Drosophila melanogaster Ribosome biogenesis protein NOP53 (CG1785)

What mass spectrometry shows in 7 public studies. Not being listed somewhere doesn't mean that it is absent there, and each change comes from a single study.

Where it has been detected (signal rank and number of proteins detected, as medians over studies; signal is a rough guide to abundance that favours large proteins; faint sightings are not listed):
  S2R+ cells	no. 2100 of 4200 (1 study)
  larva	no. 3100 of 5000 (1 study)
  prepupa	no. 4400 of 6900 (1 study)

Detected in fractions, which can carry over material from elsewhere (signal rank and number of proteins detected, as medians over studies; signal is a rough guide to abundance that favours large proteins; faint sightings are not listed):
  L2-4 cells, final pellet	no. 690 of 3300 (1 study)
  Kc167 cells, nucleus	no. 790 of 3600 (1 study)

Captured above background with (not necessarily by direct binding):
  cytosolic V5-TurboID vs lacZ without TurboID [NeutrAvidin pull-downs of biotinylated proteins from fat body of Drosophila melanogaster larvae 6 h after wing imaginal disc ablation]: quantified only in cytosolic V5-TurboID (n=3)
  cytosolic V5-TurboID vs lacZ without TurboID [NeutrAvidin pull-downs of biotinylated proteins from fat body of non-ablated Drosophila melanogaster larvae, sampled at the 0 h time point]: 14x (n=3)
  H2A.Z-FlagHA pull-down vs control pull-down [anti-FLAG pull-downs from Drosophila melanogaster ovaries]: 4x (n=3)
  UV crosslinked vs non-crosslinked [oligo-dT polyA+ RNA pull-downs from Drosophila S2 cells]: 4.7x (n=3)